# LOC100284250 (NDR1/HIN1-like 1) in Zea mays

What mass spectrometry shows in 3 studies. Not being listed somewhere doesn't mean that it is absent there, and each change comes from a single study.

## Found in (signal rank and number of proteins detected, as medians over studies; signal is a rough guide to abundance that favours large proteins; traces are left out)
root (Zea mays with Herbaspirillum seropedicae): no. 280 of 1000 (1 study)
root: no. 690 of 1600 (2 studies, 230 to 1200)

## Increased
low nitrogen (10% N) vs high nitrogen (100% N), in roots of popcorn inbred line L80 (low nitrogen use efficiency) at V6 stage: 2.2× (n=3)

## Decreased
Herbaspirillum seropedicae HRC54 inoculation vs uninoculated, in roots of maize seedlings (var. Dekalb 7815) grown in CaCl2 solution: 2.1× (n=3)